Translational regulator CsrA (csrA) in Bacillus subtilis

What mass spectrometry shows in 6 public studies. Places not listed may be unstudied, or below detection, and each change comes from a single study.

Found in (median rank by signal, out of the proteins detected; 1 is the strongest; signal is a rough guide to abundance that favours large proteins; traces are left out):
  spores and germinating cells  no. 970 of 1500 (1 study)
  cultured cells  no. 1100 of 1800 (4 studies, 1100 to 1200)

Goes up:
  Bacillus subtilis PY79 cells with clean deletion of rsbRA-rsbS and all other stressosome components | 3% ethanol (60 min) vs untreated, in stressosome deletion strain | 1.8x (n=3)
  Bacillus subtilis PY79 cells with stop codons in rsbRA and rsbS and deletion of other stressosome components | 3% ethanol (60 min) vs untreated, in rsbRA/rsbS stop-codon strain | 2.2x (n=3)
  Bacillus subtilis 168 cells grown in LB | transition phase vs late exponential phase, (p)ppGpp0 mutant | 1.5x (n=4)

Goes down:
  pellicle biofilm of Bacillus subtilis NCIB 3610 | 20 h vs 8 h of biofilm growth | 1.6x (n=3)